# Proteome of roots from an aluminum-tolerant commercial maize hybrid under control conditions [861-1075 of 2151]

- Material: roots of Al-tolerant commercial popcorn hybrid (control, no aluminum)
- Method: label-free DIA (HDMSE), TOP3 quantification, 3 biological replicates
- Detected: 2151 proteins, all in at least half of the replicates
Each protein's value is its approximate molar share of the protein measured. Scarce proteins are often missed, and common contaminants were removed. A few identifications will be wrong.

861. Diaminopimelate decarboxylase 2 chloroplastic (LOC100273126) [0.031%]
862. Peroxidase (LOC100282124) [0.031%]
863. Alanine--glyoxylate aminotransferase 2 homolog 1 mitochondrial (LOC103631778) [0.031%]
864. Flavoprotein wrbA (LOC100280914) [0.031%]
865. Phenylalanine ammonia-lyase (ZEAMMB73_Zm00001d003016) [0.031%]
866. Triose phosphate isomerase5 (ZEAMMB73_Zm00001d012407) [0.031%]
867. 3-oxo-Delta(45)-steroid 5-beta-reductase (LOC100272352) [0.031%]
868. ABC transporter G family member 34 (ZEAMMB73_Zm00001d021647) [0.031%]
869. 26S proteasome non-ATPase regulatory subunit 6 (ZEAMMB73_Zm00001d003257) [0.031%]
870. Putative elongation factor 1-gamma 2 (LOC100381466) [0.031%]
871. Importin subunit alpha (ZEAMMB73_Zm00001d009850) [0.031%]
872. 26S proteasome non-ATPase regulatory subunit 1 homolog (ZEAMMB73_Zm00001d002373) [0.031%]
873. Asparaginyl-tRNA synthetase, cytoplasmic 3 (LOC100281485) [0.031%]
874. Methionine S-methyltransferase (ZEAMMB73_Zm00001d011099) [0.031%]
875. Acetylglutamate kinase (LOC100283064) [0.031%]
876. Reticulon-like protein (LOC100284105) [0.031%]
877. Betaine aldehyde dehydrogenase 2 mitochondrial (ZEAMMB73_Zm00001d050339) [0.031%]
878. Clathrin heavy chain (ZEAMMB73_Zm00001d052308) [0.031%]
879. Methionine--tRNA ligase cytoplasmic (ZEAMMB73_Zm00001d028218) [0.031%]
880. Eukaryotic aspartyl protease family protein (LOC100279940) [0.03%]
881. Phospho-2-dehydro-3-deoxyheptonate aldolase (LOC100501272) [0.03%]
882. Ferredoxin (ZEAMMB73_Zm00001d034760) [0.03%]
883. Phosphotransferase (LOC103651223) [0.03%]
884. Transmembrane 9 superfamily member (LOC100281207) [0.03%]
885. Stem-specific protein TSJT1 (LOC100281995) [0.03%]
886. NADH-ubiquinone oxidoreductase chain 1 (nad1) [0.03%]
887. Protein RETICULATA-RELATED 4 chloroplastic (ZEAMMB73_Zm00001d038085) [0.03%]
888. Heat shock 70 kDa protein (LOC100285374) [0.03%]
889. ATP synthase subunit gamma mitochondrial (ZEAMMB73_Zm00001d048091) [0.03%]
890. Retrovirus-related Pol polyprotein LINE-1 (LOC100191334) [0.03%]
891. Putative carboxylesterase 15 (LOC103631970) [0.03%]
892. Aldehyde dehydrogenase (A0A1X7YEY9) [0.03%]
893. Acetyl-coenzyme A synthetase (A0A1D6DQG3) [0.03%]
894. Nicotianamine synthase 3 (ZmNAS3) [0.03%]
895. Peroxidase (LOC100276245) [0.03%]
896. 40S ribosomal protein S16 (LOC100283242) [0.03%]
897. Peroxidase (LOC100285894) [0.03%]
898. Proteasome subunit beta (LOC100272427) [0.03%]
899. Ribosomal protein L37 (ZEAMMB73_Zm00001d014969) [0.03%]
900. Putative cinnamyl alcohol dehydrogenase 6 (LOC100272868) [0.03%]
901. 60S acidic ribosomal protein P0 (ZEAMMB73_Zm00001d035201) [0.03%]
902. Ras-related protein ARA-3 (LOC100272423) [0.03%]
903. Purple acid phosphatase (ZEAMMB73_Zm00001d004075) [0.03%]
904. Bifunctional polymyxin resistance arnA protein (LOC542159) [0.029%]
905. Oxysterol-binding protein-related protein 3B (LOC100272570) [0.029%]
906. Protein RETICULATA-RELATED 3 chloroplastic (LOC100383393) [0.029%]
907. Beta-adaptin-like protein C (ZEAMMB73_Zm00001d047464) [0.029%]
908. Alcohol dehydrogenase-like 3 (LOC100383565) [0.029%]
909. GroES-like zinc-binding alcohol dehydrogenase family protein (LOC103630457) [0.029%]
910. Glycosyltransferase (LOC100281891) [0.029%]
911. UDP-glucose 6-dehydrogenase (LOC100285497) [0.029%]
912. Phytase (PHYT II) [0.029%]
913. Cytochrome P450 family 81 subfamily D polypeptide 8 (ZEAMMB73_Zm00001d034095) [0.029%]
914. Rhomboid-like protein 19 (ZEAMMB73_Zm00001d004543) [0.029%]
915. Lichenase-2 (LOC100282076) [0.029%]
916. 26S proteasome non-ATPase regulatory subunit 7 homolog A (ZEAMMB73_Zm00001d001966) [0.029%]
917. Aluminum induced protein with YGL and LRDR motifs (ZEAMMB73_Zm00001d052493) [0.029%]
918. Proteasome subunit alpha type (LOC100191154) [0.029%]
919. Insulin-degrading enzyme-like 1 peroxisomal (ZEAMMB73_Zm00001d043274) [0.029%]
920. Lipoxygenase (ZEAMMB73_Zm00001d053675) [0.029%]
921. Fasciclin-like arabinogalactan protein 6 (LOC100192072) [0.029%]
922. Dirigent protein (LOC100282529) [0.029%]
923. Coatomer subunit beta (ZEAMMB73_Zm00001d008218) [0.029%]
924. 26S protease regulatory subunit 7 homolog A (LOC100272769) [0.029%]
925. Translation elongation factor EF1A/initiation factor IF2gamma family protein (ZEAMMB73_Zm00001d025100) [0.029%]
926. Lipoxygenase (ZEAMMB73_Zm00001d015852) [0.029%]
927. Proteasome subunit beta type (ZEAMMB73_Zm00001d035915) [0.029%]
928. 40S ribosomal protein S9 (LOC100192774) [0.029%]
929. Alpha/beta-Hydrolases superfamily protein (LOC100282281) [0.029%]
930. Pyruvate kinase (ZEAMMB73_Zm00001d026619) [0.028%]
931. Tropinone reductase (LOC100282692) [0.028%]
932. Malate synthase (LOC542252) [0.028%]
933. Ubiquitin-conjugating enzyme E2 4 (ZEAMMB73_Zm00001d014108) [0.028%]
934. DNA binding activity3 (LOC542763) [0.028%]
935. Protein STRICTOSIDINE SYNTHASE-LIKE 3 (ZEAMMB73_Zm00001d034032) [0.028%]
936. AAA-ATPase ASD mitochondrial (LOC103644195) [0.028%]
937. Abscisic acid stress ripening5 (LOC100127507) [0.028%]
938. ATP synthase subunit gamma mitochondrial (ZEAMMB73_Zm00001d028207) [0.028%]
939. Reticulon-like protein (LOC100191362) [0.028%]
940. Dynamin protein 1A (ZEAMMB73_Zm00001d009504) [0.028%]
941. ATP synthase delta chain (LOC100282837) [0.028%]
942. Cytochrome P450 family 81 subfamily D polypeptide 8 (ZEAMMB73_Zm00001d034107) [0.028%]
943. Mitogen-activated protein kinase (MPK6-2) [0.028%]
944. Eukaryotic translation initiation factor 3 subunit C (ZEAMMB73_Zm00001d002169) [0.028%]
945. Beta-1,3-glucanase (glucA) [0.028%]
946. Calnexin homolog2 (LOC542421) [0.028%]
947. Aldehyde dehydrogenase2 (rf2b) [0.028%]
948. Peptidyl-prolyl cis-trans isomerase (LOC100282887) [0.028%]
949. Putative aldo-keto reductase 4 (ZEAMMB73_Zm00001d006365) [0.028%]
950. 26S proteasome non-ATPase regulatory subunit 14-like protein (ZEAMMB73_Zm00001d040334) [0.028%]
951. Beta-glucosidase 17 (LOC103650330) [0.028%]
952. Heat shock 70 kDa protein 14 (ZEAMMB73_Zm00001d009948) [0.028%]
953. GMP synthase [glutamine-hydrolyzing] (ZEAMMB73_Zm00001d026685) [0.028%]
954. Glutathione synthetase (ZEAMMB73_Zm00001d041710) [0.028%]
955. Chaperone protein dnaJ 3 (ZEAMMB73_Zm00001d013669) [0.028%]
956. Succinate dehydrogenase12 (ZEAMMB73_Zm00001d033554) [0.028%]
957. Dolichyl-diphosphooligosaccharide--protein glycosyltransferase 48 kDa subunit (LOC100274092) [0.028%]
958. Aspartyl protease AED1 (LOC100273432) [0.028%]
959. F-box protein PP2-B10 (LOC100284620) [0.028%]
960. Protein EXPORTIN 1A (ZEAMMB73_Zm00001d012815) [0.028%]
961. Proteasome subunit beta (LOC100286342) [0.028%]
962. Proteasome subunit beta type (ZEAMMB73_Zm00001d006085) [0.028%]
963. Glutamate-oxaloacetate transaminase4 (ZEAMMB73_Zm00001d042685) [0.028%]
964. Bifunctional D-cysteine desulfhydrase/1-aminocyclopropane-1-carboxylate deaminase mitochondrial (ZEAMMB73_Zm00001d018230) [0.028%]
965. 2-Cys peroxiredoxin BAS1 chloroplastic (LOC100217217) [0.028%]
966. 3-hydroxyisobutyryl-CoA hydrolase-like protein 3 mitochondrial (ZEAMMB73_Zm00001d046456) [0.028%]
967. Glucan endo-1,3-beta-glucosidase, acidic isoform (P49237) [0.028%]
968. Glycerophosphodiester phosphodiesterase GDPDL3 (ZEAMMB73_Zm00001d050917) [0.027%]
969. Glutathione transferase5 (LOC542734) [0.027%]
970. 4-coumarate--CoA ligase-like 5 (LOC100274307) [0.027%]
971. Phosphoglycerate kinase (ZEAMMB73_Zm00001d038579) [0.027%]
972. Jacalin-type lectin domain-containing protein (LOC100192837) [0.027%]
973. PLAT domain-containing protein 3 (ZEAMMB73_Zm00001d003457) [0.027%]
974. Aldehyde dehydrogenase (A0A1X7YF20) [0.027%]
975. ATG8-interacting protein 1 (ZEAMMB73_Zm00001d051885) [0.027%]
976. MATH domain-containing protein (ZEAMMB73_Zm00001d026505) [0.027%]
977. Protein transport protein Sec24-like (ZEAMMB73_Zm00001d004466) [0.027%]
978. Malate dehydrogenase (LOC100193743) [0.027%]
979. Allene oxide cyclase (aoc) [0.027%]
980. Putative carboxylesterase 2 (LOC100283424) [0.027%]
981. Ribose-phosphate pyrophosphokinase 4 (LOC100280644) [0.027%]
982. Cysteine protease 1 (LOC100283826) [0.027%]
983. Eukaryotic translation initiation factor 3 subunit G (LOC100192580) [0.027%]
984. D-3-phosphoglycerate dehydrogenase 2 chloroplastic (ZEAMMB73_Zm00001d032114) [0.027%]
985. Benzoxazinone synthesis10 (LOC103635822) [0.027%]
986. Phosphoglucosamine mutase family protein (ZEAMMB73_Zm00001d019568) [0.027%]
987. Aspartic proteinase A1 (ZEAMMB73_Zm00001d024767) [0.027%]
988. Mitochondrial Rho GTPase 1 (ZEAMMB73_Zm00001d034590) [0.027%]
989. 14-3-3-like protein (ZEAMMB73_Zm00001d007446) [0.027%]
990. Eukaryotic translation initiation factor 3 subunit F (LOC100272886) [0.027%]
991. Malic enzyme (LOC100501486) [0.027%]
992. Transducin family protein / WD-40 repeat family protein (ZEAMMB73_Zm00001d018724) [0.027%]
993. Acetyl-coenzyme A carboxylase1 (ZEAMMB73_Zm00001d024998) [0.027%]
994. Transmembrane 9 superfamily member (ZEAMMB73_Zm00001d021392) [0.027%]
995. NADH dehydrogenase [ubiquinone] 1 alpha subcomplex subunit 9 mitochondrial (ZEAMMB73_Zm00001d018479) [0.027%]
996. Long chain acyl-CoA synthetase 5 (LOC103632349) [0.026%]
997. Ras-related protein RABH1b (ZEAMMB73_Zm00001d021551) [0.026%]
998. Double Clp-N motif-containing P-loop nucleoside triphosphate hydrolase superfamily protein (ZEAMMB73_Zm00001d039640) [0.026%]
999. Calcium-transporting ATPase (ZEAMMB73_Zm00001d052457) [0.026%]
1000. Porin1 (LOC542412) [0.026%]
1001. 4-hydroxy-tetrahydrodipicolinate reductase 2 chloroplastic (LOC100194039) [0.026%]
1002. Alpha-L-arabinofuranosidase 1 (ZEAMMB73_Zm00001d028952) [0.026%]
1003. Elongation factor 2 (ZEAMMB73_Zm00001d034771) [0.026%]
1004. Heat shock 70 kDa protein 14 (LOC103630125) [0.026%]
1005. V-type proton ATPase subunit D (ZEAMMB73_Zm00001d024242) [0.026%]
1006. Ras-related protein RABH1e (LOC103647867) [0.026%]
1007. Carboxypeptidase (LOC100279978) [0.026%]
1008. Isoamyl acetate-hydrolyzing esterase (LOC100286087) [0.026%]
1009. Clathrin heavy chain 2 (ZEAMMB73_Zm00001d021067) [0.026%]
1010. Aspartate aminotransferase (ZEAMMB73_Zm00001d016198) [0.026%]
1011. ABC transporter C family member 4 (ZEAMMB73_Zm00001d009243) [0.026%]
1012. Dirigent protein (ZEAMMB73_Zm00001d019312) [0.026%]
1013. Protein disulfide isomerase (PDIL2-1) [0.026%]
1014. OSJNBb0026E15.9-like protein (LOC100279833) [0.026%]
1015. Indole-3-glycerol phosphate lyase (LOC100170238) [0.026%]
1016. ATP-citrate synthase alpha chain protein 3 (ZEAMMB73_Zm00001d048627) [0.026%]
1017. Shepherd-like1 (LOC100279926) [0.026%]
1018. Putative translation elongation/initiation factor family protein (ZEAMMB73_Zm00001d004172) [0.026%]
1019. Nuclear transport factor 2 (NTF2) family protein with RNA binding (RRM-RBD-RNP motifs) domain (LOC100193813) [0.026%]
1020. Double Clp-N motif-containing P-loop nucleoside triphosphate hydrolase superfamily protein (ZEAMMB73_Zm00001d003894) [0.026%]
1021. 40S ribosomal protein S3a (LOC100282717) [0.026%]
1022. Aquaporin PIP2-3 (PIP2-3) [0.026%]
1023. Alpha-mannosidase (ZEAMMB73_Zm00001d007383) [0.026%]
1024. V-type proton ATPase subunit C (ZEAMMB73_Zm00001d039157) [0.026%]
1025. Leucine-rich repeat (LRR) family protein (ZEAMMB73_Zm00001d035756) [0.026%]
1026. Inosine-5'-monophosphate dehydrogenase (ZEAMMB73_Zm00001d034320) [0.026%]
1027. Inosine-5'-monophosphate dehydrogenase (LOC103644011) [0.026%]
1028. Catalase (LOC542230) [0.026%]
1029. Peptidyl-prolyl cis-trans isomerase (ZEAMMB73_Zm00001d036442) [0.026%]
1030. Beta-hexosaminidase (ZEAMMB73_Zm00001d035598) [0.026%]
1031. Long chain acyl-CoA synthetase 6 peroxisomal (ZEAMMB73_Zm00001d023238) [0.025%]
1032. Multidrug resistance-associated protein3 (ZEAMMB73_Zm00001d045269) [0.025%]
1033. Peroxidase (LOC100273104) [0.025%]
1034. Alcohol dehydrogenase-like 2 (LOC100273217) [0.025%]
1035. 26S proteasome non-ATPase regulatory subunit 3 homolog A (ZEAMMB73_Zm00001d053232) [0.025%]
1036. 60S ribosomal protein L5-1 (ZEAMMB73_Zm00001d027512) [0.025%]
1037. 40S ribosomal protein S17-4 (LOC100282953) [0.025%]
1038. Thioesterase family protein, mRNA (LOC542748) [0.025%]
1039. Dirigent protein (LOC100285450) [0.025%]
1040. Malic enzyme (ZEAMMB73_Zm00001d037961) [0.025%]
1041. Alanine--glyoxylate aminotransferase1 (ZEAMMB73_Zm00001d029083) [0.025%]
1042. Thiamine thiazole synthase 2, chloroplastic (THI1-2) [0.025%]
1043. 14-3-3-like protein GF14 nu (ZEAMMB73_Zm00001d038649) [0.025%]
1044. N-acetyl-gamma-glutamyl-phosphate reductase (LOC100191877) [0.025%]
1045. Citrate synthase (LOC100194338) [0.025%]
1046. Large ribosomal subunit protein P2A (RPP2A) [0.025%]
1047. Proteasome subunit alpha type (ZEAMMB73_Zm00001d027896) [0.025%]
1048. Homoserine dehydrogenase (ZEAMMB73_Zm00001d023278) [0.025%]
1049. Peptidyl-prolyl cis-trans isomerase (LOC103629299) [0.025%]
1050. ATP binding protein (ZEAMMB73_Zm00001d030223) [0.025%]
1051. Heat shock protein 90-5 chloroplastic (LOC100279992) [0.025%]
1052. Glycosyltransferase (LOC103633204) [0.024%]
1053. Plasma membrane ATPase (ZEAMMB73_Zm00001d002006) [0.024%]
1054. Enolase (LOC100283280) [0.024%]
1055. Aminomethyltransferase (LOC100279332) [0.024%]
1056. Dihydrolipoamide acetyltransferase component of pyruvate dehydrogenase complex (ZEAMMB73_Zm00001d050383) [0.024%]
1057. Glyceraldehyde-3-phosphate dehydrogenase (ZEAMMB73_Zm00001d053798) [0.024%]
1058. Flavonoid 3-monooxygenase (LOC100281181) [0.024%]
1059. HOPM interactor 7 (ZEAMMB73_Zm00001d006607) [0.024%]
1060. Carbamoyl-phosphate synthase large chain chloroplastic (ZEAMMB73_Zm00001d044250) [0.024%]
1061. Putative sarcosine oxidase (LOC100283462) [0.024%]
1062. Beta-glucosidase 17 (LOC103650610) [0.024%]
1063. Cytochrome P450 84A1 (LOC100273589) [0.024%]
1064. NADPH HC-toxin reductase 1 (Hm1) [0.024%]
1065. Heteroglycan glucosidase 1 (ZEAMMB73_Zm00001d019497) [0.024%]
1066. Glyoxylate reductase (LOC100281069) [0.024%]
1067. Glutamate synthase 1 (ZEAMMB73_Zm00001d043845) [0.024%]
1068. Glutathione transferase23 (ZEAMMB73_Zm00001d020780) [0.024%]
1069. Phosphoenolpyruvate carboxylase 3 (LOC100384708) [0.024%]
1070. Putative beta-D-xylosidase 6 (ZEAMMB73_Zm00001d002853) [0.024%]
1071. Isocitrate dehydrogenase (A0A1D6HC33) [0.024%]
1072. T-complex protein 1 subunit delta (LOC100191456) [0.024%]
1073. Acetyltransferase component of pyruvate dehydrogenase complex (LOC541781) [0.024%]
1074. NDR1/HIN1-like 25 (LOC100384448) [0.024%]
1075. Ras-related protein RABG3f (ZEAMMB73_Zm00001d010733) [0.024%]